**Soluble proteome of embryonic and newborn mouse pancreas (1 to 249 of 3995)**

Pancreases were dissected from C57BL/6 mouse embryos at embryonic day 14.5 and from newborns at postnatal day 1, then homogenized with steel beads in a detergent buffer. Centrifugation split each lysate into a soluble supernatant, rich in cellular and matrix-associated proteins, and an insoluble pellet holding most of the core extracellular matrix. This page covers the soluble supernatant, with both developmental stages combined. Peptides were separated by high-pH reverse-phase fractionation before label-free mass spectrometry, and proteins are ranked by spectral counts.

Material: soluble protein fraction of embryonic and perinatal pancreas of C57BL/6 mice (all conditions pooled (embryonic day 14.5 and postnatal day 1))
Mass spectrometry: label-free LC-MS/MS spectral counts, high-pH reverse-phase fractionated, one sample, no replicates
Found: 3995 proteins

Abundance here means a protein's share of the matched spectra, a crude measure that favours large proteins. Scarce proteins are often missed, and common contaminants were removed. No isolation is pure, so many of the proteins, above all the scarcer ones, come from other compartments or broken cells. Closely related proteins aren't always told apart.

Rank,Gene name,Description,Share (%)
1,Amy2a5,Pancreatic alpha-amylase 2a5,1.7
2,Ctrb1,Chymotrypsinogen B,1.1
3,H4c1,Histone H4,0.85
4,Pnliprp1,Inactive pancreatic lipase-related protein 1,0.81
5,Actb,"Actin, cytoplasmic 1",0.7
6,H2bc3,Histone H2B type 1-B,0.65
7,Hspa8,Heat shock cognate 71 kDa protein,0.56
8,Atp5f1b,"ATP synthase F(1) complex catalytic subunit beta, mitochondrial",0.55
9,Hspd1,"60 kDa heat shock protein, mitochondrial",0.54
10,Cpa1,Carboxypeptidase A1,0.53
11,Myh9,Myosin-9,0.52
12,Hsp90ab1,Heat shock protein HSP 90-beta,0.51
13,Hsp90b1,Endoplasmin,0.5
14,P4hb,Protein disulfide-isomerase,0.49
15,Hspa5,Endoplasmic reticulum chaperone BiP,0.46
16,Tuba1a,Tubulin alpha-1A chain,0.46
17,Atp5f1a,"ATP synthase F(1) complex subunit alpha, mitochondrial",0.42
18,Vim,Vimentin,0.42
19,Sptan1,"Spectrin alpha chain, non-erythrocytic 1",0.39
20,Eef1a1,Elongation factor 1-alpha 1,0.39
21,Hnrnpk,Heterogeneous nuclear ribonucleoprotein K,0.38
22,Flna,Filamin-A,0.37
23,Eno1,Alpha-enolase,0.36
24,H2ac20,Histone H2A type 2-C,0.34
25,Dync1h1,Cytoplasmic dynein 1 heavy chain 1,0.34
26,Eef2,Elongation factor 2,0.33
27,Anxa6,Annexin,0.33
28,Cpb1,Carboxypeptidase B1 (Tissue),0.32
29,Zg16,Zymogen granule membrane protein 16,0.31
30,Pdia3,Protein disulfide-isomerase A3,0.3
31,Vcp,Transitional endoplasmic reticulum ATPase,0.3
32,Cela2a,Chymotrypsin-like elastase family member 2A,0.3
33,Dmbt1,Scavenger receptor cysteine-rich domain-containing protein DMBT1,0.29
34,Hnrnpm,Heterogeneous nuclear ribonucleoprotein M,0.28
35,Ywhae,14-3-3 protein epsilon,0.28
36,Gapdh,Glyceraldehyde-3-phosphate dehydrogenase,0.28
37,Actn4,Alpha-actinin-4,0.27
38,Myh10,Myosin-10,0.27
39,Cltc,Clathrin heavy chain 1,0.27
40,Lmnb1,Lamin-B1,0.26
41,Sptbn1,"Spectrin beta chain, non-erythrocytic 1",0.25
42,Cela3b,Chymotrypsin-like elastase family member 3B,0.25
43,Ahnak,Protein Ahnak,0.25
44,Prss1,trypsin,0.25
45,Tubb4b,Tubulin beta-4B chain,0.25
46,Ppia,Peptidyl-prolyl cis-trans isomerase A,0.24
47,Anxa5,Annexin A5,0.24
48,Hnrnpa2b1,Heterogeneous nuclear ribonucleoproteins A2/B1,0.24
49,Serpinh1,Serpin H1,0.23
50,Pdia4,Protein disulfide-isomerase A4,0.23
51,Hnrnpf,Heterogeneous nuclear ribonucleoprotein F,0.23
52,H3c2,Histone H3.2,0.23
53,Eif4a1,Eukaryotic initiation factor 4A-I,0.22
54,Tkt,Transketolase,0.22
55,Cel,Bile salt-activated lipase,0.22
56,Hnrnph1,Heterogeneous nuclear ribonucleoprotein H,0.21
57,Pkm,Pyruvate kinase PKM,0.21
58,Plec,Plectin,0.21
59,Ncl,Nucleolin,0.21
60,Alb,Albumin,0.2
61,Rps3,Small ribosomal subunit protein uS3,0.2
62,Afp,Alpha-fetoprotein,0.2
63,Rpsa,Small ribosomal subunit protein uS2,0.2
64,Marcks,Myristoylated alanine-rich C-kinase substrate,0.2
65,Krt8,"Keratin, type II cytoskeletal 8",0.19
66,Flnb,Filamin-B,0.19
67,Calr,Calreticulin,0.19
68,Hnrnpa3,Heterogeneous nuclear ribonucleoprotein A3,0.19
69,Hspg2,Basement membrane-specific heparan sulfate proteoglycan core protein,0.19
70,Npm1,Nucleophosmin,0.19
71,Anxa2,Annexin A2,0.19
72,Cela1,Chymotrypsin-like elastase family member 1,0.18
73,H1-3,Histone H1.3,0.18
74,Prss3,Protein Prss3,0.18
75,Gm7729,Uncharacterized protein,0.18
76,Fasn,Fatty acid synthase,0.18
77,Col6a3,Protein Col6a3,0.18
78,Cct2,T-complex protein 1 subunit beta,0.17
79,Pdia6,Protein disulfide-isomerase A6,0.17
80,Akap12,A-kinase anchor protein 12,0.17
81,Try5,Trypsin-5,0.17
82,Tln1,Talin-1,0.17
83,Hspa9,"Stress-70 protein, mitochondrial",0.16
84,Gm20425,Protein Gm20425,0.16
85,Dhx9,ATP-dependent RNA helicase A,0.16
86,Ppib,Peptidyl-prolyl cis-trans isomerase B,0.16
87,Canx,Calnexin,0.16
88,Lamb1,Laminin subunit beta-1,0.16
89,Ubc,Polyubiquitin-C,0.16
90,Prpf8,Pre-mRNA-processing-splicing factor 8,0.15
91,Hdlbp,Vigilin,0.15
92,Ptma,Prothymosin alpha,0.15
93,Pabpc1,Polyadenylate-binding protein 1,0.15
94,Hyou1,Hypoxia up-regulated protein 1,0.15
95,Snd1,Staphylococcal nuclease domain-containing protein 1,0.15
96,Gcg,Pro-glucagon,0.15
97,Fn1,Fibronectin,0.15
98,Col6a1,Collagen alpha-1(VI) chain,0.15
99,Syne2,Nesprin-2,0.15
100,Rrbp1,Ribosome-binding protein 1,0.14
101,Ywhaz,14-3-3 protein zeta/delta,0.14
102,Actn1,Alpha-actinin-1,0.14
103,Flnc,Filamin-C,0.14
104,Anpep,Aminopeptidase N,0.14
105,Krt18,"Keratin, type I cytoskeletal 18",0.14
106,Rplp2,Large ribosomal subunit protein P2,0.14
107,Tmed10,Transmembrane emp24 domain-containing protein 10,0.13
108,Anxa4,Annexin A4,0.13
109,Lamc1,Laminin subunit gamma-1,0.13
110,Trim28,Transcription intermediary factor 1-beta,0.13
111,Lama5,Laminin subunit alpha-5,0.13
112,Aco2,"Aconitate hydratase, mitochondrial",0.13
113,Cct7,T-complex protein 1 subunit eta,0.13
114,Snrnp200,U5 small nuclear ribonucleoprotein 200 kDa helicase,0.13
115,Gm20390,Nucleoside diphosphate kinase,0.13
116,Hnrnpc,Heterogeneous nuclear ribonucleoproteins C1/C2,0.13
117,Prss2,Anionic trypsin-2,0.13
118,Mybbp1a,Myb-binding protein 1A,0.13
119,Hadha,"Trifunctional enzyme subunit alpha, mitochondrial",0.13
120,2210010C04Rik,Protein 2210010C04Rik,0.13
121,Hbz,Hemoglobin subunit zeta,0.12
122,Hspa4,Heat shock 70 kDa protein 4,0.12
123,Syncrip,Heterogeneous nuclear ribonucleoprotein Q,0.12
124,Ldha,L-lactate dehydrogenase A chain,0.12
125,Iqgap1,Ras GTPase-activating-like protein IQGAP1,0.12
126,Mdh2,"Malate dehydrogenase, mitochondrial",0.12
127,Hsp90aa1,Heat shock protein HSP 90-alpha,0.12
128,Stip1,Stress-induced-phosphoprotein 1,0.12
129,Idh2,"Isocitrate dehydrogenase [NADP], mitochondrial",0.12
130,Acly,ATP-citrate synthase,0.12
131,Pnliprp2,Pancreatic lipase-related protein 2,0.12
132,Vars1,Valine--tRNA ligase,0.12
133,Rps3a,Small ribosomal subunit protein eS1,0.12
134,Dars1,"Aspartate--tRNA ligase, cytoplasmic",0.12
135,Vdac1,Non-selective voltage-gated ion channel VDAC1,0.12
136,Rpn1,Dolichyl-diphosphooligosaccharide--protein glycosyltransferase subunit 1,0.12
137,Atp1a1,Sodium/potassium-transporting ATPase subunit alpha-1,0.11
138,Aldh1b1,"Aldehyde dehydrogenase X, mitochondrial",0.11
139,Hspe1,"10 kDa heat shock protein, mitochondrial",0.11
140,Pfn1,Profilin-1,0.11
141,Numa1,Nuclear mitotic apparatus protein 1,0.11
142,Uba1,Ubiquitin-like modifier-activating enzyme 1,0.11
143,Sf3b1,Splicing factor 3B subunit 1,0.11
144,Sf3b3,Splicing factor 3B subunit 3,0.11
145,Khsrp,Far upstream element-binding protein 2,0.11
146,Rplp0,Large ribosomal subunit protein uL10,0.11
147,Try10,trypsin,0.11
148,Rpl6,Large ribosomal subunit protein eL6,0.11
149,Kpnb1,Importin subunit beta-1,0.11
150,Tubb5,Tubulin beta-5 chain,0.11
151,Rpl5,Large ribosomal subunit protein uL18,0.11
152,Glud1,"Glutamate dehydrogenase 1, mitochondrial",0.1
153,Cpa2,Carboxypeptidase A2,0.1
154,Pa2g4,Proliferation-associated protein 2G4,0.1
155,Mthfd1,"C-1-tetrahydrofolate synthase, cytoplasmic",0.1
156,Sfpq,"Splicing factor, proline- and glutamine-rich",0.1
157,Tpr,Nuclear pore complex-associated intranuclear coiled-coil protein TPR,0.1
158,Rack1,Small ribosomal subunit protein RACK1,0.1
159,Rps18,Small ribosomal subunit protein uS13,0.1
160,Ctnna1,Catenin alpha-1,0.1
161,Nasp,Nuclear autoantigenic sperm protein,0.1
162,Tcp1,T-complex protein 1 subunit alpha,0.1
163,Copa,Coatomer subunit alpha,0.1
164,Rps4x,Small ribosomal subunit protein eS4,0.1
165,H1-5,Histone H1.5,0.1
166,Eprs1,Bifunctional glutamate/proline--tRNA ligase,0.1
167,Cct3,T-complex protein 1 subunit gamma,0.099
168,Rpn2,Dolichyl-diphosphooligosaccharide--protein glycosyltransferase subunit 2,0.099
169,Ptbp1,Polypyrimidine tract-binding protein 1,0.099
170,Cct8,T-complex protein 1 subunit theta,0.099
171,Nono,Non-POU domain-containing octamer-binding protein,0.098
172,Acaa2,"3-ketoacyl-CoA thiolase, mitochondrial",0.097
173,Hnrnpl,Heterogeneous nuclear ribonucleoprotein L,0.097
174,Lmna,Prelamin-A/C,0.096
175,Rps9,Small ribosomal subunit protein uS4,0.096
176,Chd4,Chromodomain-helicase-DNA-binding protein 4,0.096
177,Cct5,T-complex protein 1 subunit epsilon,0.096
178,Nid1,Nidogen-1,0.096
179,Pgk1,Phosphoglycerate kinase 1,0.095
180,Col6a2,Collagen alpha-2(VI) chain,0.095
181,Rps8,Small ribosomal subunit protein eS8,0.094
182,Eef1g,Elongation factor 1-gamma,0.094
183,Rpl10a,Ribosomal protein,0.094
184,Dpysl2,Dihydropyrimidinase-related protein 2,0.093
185,Ddx3x,ATP-dependent RNA helicase DDX3X,0.093
186,Rps2,Small ribosomal subunit protein uS5,0.093
187,Ddx39b,Spliceosome RNA helicase Ddx39b,0.092
188,Cyb5b,Cytochrome b5 type B,0.092
189,Parp1,"Poly (ADP-ribose) polymerase family, member 1",0.092
190,Ganab,Neutral alpha-glucosidase AB,0.091
191,Hmgb1,High mobility group protein B1,0.09
192,Atp2a2,Sarcoplasmic/endoplasmic reticulum calcium ATPase 2,0.09
193,Slc25a4,ADP/ATP translocase 1,0.089
194,Eif3c,Eukaryotic translation initiation factor 3 subunit C,0.088
195,Lap3,Cytosol aminopeptidase,0.088
196,Gcn1,Stalled ribosome sensor GCN1,0.088
197,Rps15a,Small ribosomal subunit protein uS8,0.087
198,Rpl4,Large ribosomal subunit protein uL4,0.087
199,Eif3a,Eukaryotic translation initiation factor 3 subunit A,0.087
200,Rps12,Small ribosomal subunit protein eS12,0.087
201,Uggt1,UDP-glucose:glycoprotein glucosyltransferase 1,0.086
202,Cct6a,T-complex protein 1 subunit zeta,0.086
203,Cfl1,Cofilin-1,0.085
204,Mcm2,DNA replication licensing factor MCM2,0.085
205,Aldoa,Fructose-bisphosphate aldolase A,0.085
206,Dhx15,ATP-dependent RNA helicase DHX15,0.085
207,Macf1,Microtubule-actin cross-linking factor 1,0.085
208,Psmd2,26S proteasome non-ATPase regulatory subunit 2,0.085
209,Rpl23a-ps3,,0.084
210,Rpl10,60S ribosomal protein L10,0.084
211,Gnai2,Guanine nucleotide-binding protein G(i) subunit alpha-2,0.084
212,Hnrnpu,Heterogeneous nuclear ribonucleoprotein U,0.082
213,Serbp1,SERPINE1 mRNA-binding protein 1,0.082
214,Fkbp4,Peptidyl-prolyl cis-trans isomerase FKBP4,0.082
215,Set,Protein SET,0.082
216,Mlec,Malectin,0.082
217,Arf3,ADP-ribosylation factor 3,0.081
218,Ddb1,DNA damage-binding protein 1,0.081
219,Sdha,"Succinate dehydrogenase [ubiquinone] flavoprotein subunit, mitochondrial",0.081
220,Eftud2,116 kDa U5 small nuclear ribonucleoprotein component,0.081
221,Hnrnpab,Heterogeneous nuclear ribonucleoprotein A/B,0.081
222,Rps17,Small ribosomal subunit protein eS17,0.081
223,Prdx2,Peroxiredoxin-2,0.081
224,Cat,Catalase,0.08
225,Eef1d,Elongation factor 1-delta,0.08
226,Ilf3,Interleukin enhancer-binding factor 3,0.079
227,Rps16,Small ribosomal subunit protein uS9,0.079
228,Mki67,Proliferation marker protein Ki-67,0.078
229,Lrpprc,"Leucine-rich PPR motif-containing protein, mitochondrial",0.078
230,Rpl23,Large ribosomal subunit protein uL14,0.078
231,Ckap4,Cytoskeleton-associated protein 4,0.078
232,Gdi2,Rab GDP dissociation inhibitor beta,0.078
233,Cct4,T-complex protein 1 subunit delta,0.078
234,Rpl7a,Large ribosomal subunit protein eL8,0.078
235,Prss1l,trypsin,0.077
236,Mcm3,DNA replication licensing factor MCM3,0.077
237,Nedd4,E3 ubiquitin-protein ligase NEDD4,0.077
238,Ctnnb1,Catenin beta-1,0.077
239,Iars1,"Isoleucine--tRNA ligase, cytoplasmic",0.077
240,Calu,Calumenin,0.076
241,Ipo5,Importin-5,0.076
242,Rps6,Small ribosomal subunit protein eS6,0.075
243,Cad,Protein Cad,0.075
244,Rtn4,Reticulon-4,0.074
245,Matr3,Matrin-3,0.074
246,Msn,Moesin,0.074
247,Ranbp2,E3 SUMO-protein ligase RanBP2,0.074
248,Uqcrc2,"Cytochrome b-c1 complex subunit 2, mitochondrial",0.074
249,Immt,MICOS complex subunit Mic60,0.073

Exocrine digestive enzymes lead the list and recur near its top: amylase, chymotrypsinogen B, an inactive pancreatic lipase-related protein, carboxypeptidases A1 and B1, elastases, trypsin and the zymogen granule protein Zg16. This fits the secretory acinar cells maturing over this period, as do the abundant ER chaperones BiP, endoplasmin and protein disulfide-isomerase.